**Arabidopsis thaliana Translation factor GUF1 homolog, chloroplastic (At5g08650)**

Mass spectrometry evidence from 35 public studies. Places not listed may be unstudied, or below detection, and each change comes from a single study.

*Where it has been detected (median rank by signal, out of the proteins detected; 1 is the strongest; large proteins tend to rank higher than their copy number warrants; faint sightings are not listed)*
• seedling — #1400 of 4300 (13 studies, middle half 1300 to 1700)
• seedling (Arabidopsis thaliana with Actinacidiphila cocklensis) — #1100 of 2400 (1 study)
• rosette — #1300 of 3100 (4 studies, 1000 to 1400)
• seedling (Arabidopsis thaliana with Actinacidiphila bryophytorum) — #1100 of 2400 (1 study)
• shoot — #1700 of 4400 (5 studies, 1500 to 3000)
• leaf — #1500 of 3200 (4 studies, 1100 to 2100)
• leaf epidermis — #1600 of 3700 (1 study)
• whole plant — #2200 of 4600 (5 studies, 1100 to 5300)

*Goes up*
• whole seedlings of Arabidopsis thaliana Col-0 grown 3 days in the dark; 24 h white light vs 0 h (etiolated): 5-fold (n=3)
• whole seedlings of Arabidopsis thaliana Col-0 grown 3 days in the dark; 48 h white light vs 0 h (etiolated): 13-fold (n=3)
• whole seedlings of Arabidopsis thaliana Col-0 grown 3 days in the dark; 72 h white light vs 0 h (etiolated): 9.1-fold (n=3)
• whole seedlings of Arabidopsis thaliana Col-0 grown 3 days in the dark; 96 h white light vs 0 h (etiolated): 9.1-fold (n=3)
• 3-day-old Arabidopsis thaliana seedlings; bpg2-2 mutant vs wild type: 3.9-fold (n=3)
• 3-day-old Arabidopsis thaliana seedlings; heterozygous uS10c deletion vs wild type: 2.4-fold (n=3)
• Arabidopsis thaliana cell suspension cultures; light-grown vs dark-grown: 2.3-fold (n=4)

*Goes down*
• leaves of 28-day-old Arabidopsis thaliana plants; pNHP1 line vs wild type: 1.7-fold (n=3)
• leaves of 28-day-old Arabidopsis thaliana plants; pNHP2 line vs wild type: 1.8-fold (n=3)
• seedlings of Arabidopsis thaliana Col-0; 150 mM NaCl for 2 days vs untreated, in Col-0: 2.2-fold (n=3)
• 6-day-old Arabidopsis thaliana Col-0 seedlings; lincomycin vs untreated, in Col-0: 8.6-fold (n=3)
• 6-day-old Arabidopsis thaliana gun1-102 mutant seedlings; lincomycin vs untreated, in gun1-102 mutant: 5.1-fold (n=3)
• whole Arabidopsis thaliana plants; var1-1 mutant vs wild type, under cold stress at 12 °C: 2.1-fold (n=3)
• Arabidopsis thaliana Col-0 plants; nitrogen starvation vs control with nitrogen: 9.5-fold (n=4)
• Arabidopsis thaliana plants; nitrogen starvation vs control with nitrogen, in atg5 knockout: 12-fold (n=4)
• Arabidopsis thaliana plants; carbon starvation vs control with carbon, in atg7 knockout: 3.9-fold (n=4)
• Arabidopsis thaliana plants; nitrogen starvation vs control with nitrogen, in atg7 knockout: 15-fold (n=4); this study has 2 more such comparisons

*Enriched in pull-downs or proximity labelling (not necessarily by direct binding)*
• oligo(dT) RNA interactome capture pull-downs from leaves of mature Arabidopsis thaliana Col-0 plants; UV crosslinked vs non-crosslinked oligo(dT) capture: quantified only in UV crosslinked (n=4)
• streptavidin pull-downs from 7-day-old Arabidopsis thaliana seedlings expressing TurboID-Venus-ROP6 vs streptavidin pull-downs from 7-day-old Arabidopsis thaliana seedlings expressing TurboID-YFP; TurboID-ROP6 pull-down vs TurboID-YFP alone, both IAA-treated: 3.2-fold (n=3)